Title: OsJ_18465 'putative endo-1,31,4-beta-D-glucanase in Oryza sativa

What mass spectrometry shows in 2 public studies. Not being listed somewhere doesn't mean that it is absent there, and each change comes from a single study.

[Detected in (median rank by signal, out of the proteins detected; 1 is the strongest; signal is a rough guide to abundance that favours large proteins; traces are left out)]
- leaf; rank 900 of 7700 (2 studies, 460 to 1300)
- seed; rank 2100 of 6000 (1 study)

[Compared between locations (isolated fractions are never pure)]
- Oryza sativa; seed vs leaf: 1.8x lower (n=3)